# E2 ubiquitin-conjugating enzyme (ube2q2) in Danio rerio

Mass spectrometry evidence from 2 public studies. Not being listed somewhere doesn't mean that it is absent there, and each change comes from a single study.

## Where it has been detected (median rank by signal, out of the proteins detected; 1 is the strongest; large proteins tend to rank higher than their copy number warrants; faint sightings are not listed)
• PAC2 cells; no. 4000 of 6400 (1 study)
• larval trunk; no. 4300 of 6800 (1 study)

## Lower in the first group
• day 14 (stationary phase) vs day 8 (exponential phase) — zebrafish PAC2 embryonic cell line cultured cells — 1.7-fold (n=4)
• day 18 (early stationary phase) vs day 7 (mid-exponential phase) — zebrafish PAC2 embryonic cell line cultured cells — 1.7-fold (n=3)